PA0277 (Peptidase M48 domain-containing protein) in Pseudomonas aeruginosa

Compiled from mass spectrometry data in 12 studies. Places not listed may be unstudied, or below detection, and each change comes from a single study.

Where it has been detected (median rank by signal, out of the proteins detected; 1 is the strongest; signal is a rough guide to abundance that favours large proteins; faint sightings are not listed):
  cultured cells (Pseudomonas aeruginosa with Pseudomonas phage WCHPA-P1)	#540 of 3400 (1 study)
  cultured cells (Pseudomonas aeruginosa with Pseudomonas phage phiKZ)	#560 of 3000 (2 studies, 520 to 600)
  intracellular in epithelial cells (Pseudomonas aeruginosa with Homo sapiens)	#770 of 4200 (1 study)
  cultured cells	#830 of 3000 (8 studies, middle half 420 to 1200)

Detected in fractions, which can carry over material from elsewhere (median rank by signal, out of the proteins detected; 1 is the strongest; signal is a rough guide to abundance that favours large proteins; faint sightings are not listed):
  cultured cells, extracellular vesicles	#170 of 1500 (2 studies, 97 to 250)
  cultured cells, membranes	#120 of 430 (1 study)

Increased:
  carbenicillin (4 h) vs untreated 4 h control, in Pseudomonas aeruginosa clinical isolate LESB58 grown in cation-adjusted Mueller-Hinton broth: 18x (n=4)
  piperacillin (4 h) vs untreated 4 h control, in Pseudomonas aeruginosa clinical isolate LESB58 grown in cation-adjusted Mueller-Hinton broth: 1.6x (n=4)
  carbenicillin (4 h) vs untreated 4 h control, in Pseudomonas aeruginosa clinical isolate LESlike1 grown in cation-adjusted Mueller-Hinton broth: 18x (n=4)
  oxaborole-resistant mutant 10 vs wild type, in Pseudomonas aeruginosa cultured in LB medium to early stationary phase: 1.9x (n=4)
  oxaborole-resistant mutant 11 vs wild type, in Pseudomonas aeruginosa cultured in LB medium to early stationary phase: 1.7x (n=4)

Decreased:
  hydrogen peroxide (2 h) vs untreated 2 h control, in Pseudomonas aeruginosa clinical isolate LESB58 grown in cation-adjusted Mueller-Hinton broth: 4.4x (n=4)